# Neurospora crassa Transcription initiation factor TFIID subunit 14 (NCU00444)

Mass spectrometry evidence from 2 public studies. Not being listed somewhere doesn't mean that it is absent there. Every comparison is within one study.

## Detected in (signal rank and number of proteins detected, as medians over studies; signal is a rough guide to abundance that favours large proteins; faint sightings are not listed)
  conidia	rank 1200 of 3600 (1 study)
  mycelium	rank 1200 of 3600 (1 study)
  cultured cells	rank 1200 of 3600 (1 study)